prp-4 – Yeast PRP (Splicing factor) related in Caenorhabditis elegans

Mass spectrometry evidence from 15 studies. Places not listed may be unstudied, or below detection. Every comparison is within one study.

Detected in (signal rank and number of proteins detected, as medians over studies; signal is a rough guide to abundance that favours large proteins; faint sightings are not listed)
whole organism  no. 1900 of 5100 (3 studies, 1500 to 3200)
embryo  no. 1200 of 1900 (1 study)
young adult  no. 2400 of 5200 (2 studies, 1700 to 3000)
gonad  no. 1700 of 2500 (1 study)
whole animal  no. 2800 of 5000 (3 studies, 2100 to 2900)
whole body  no. 3100 of 5100 (4 studies, 2900 to 3600)

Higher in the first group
day 6 vs day 0, wild type — insoluble protein aggregates from Caenorhabditis elegans — 1.6× (n=3)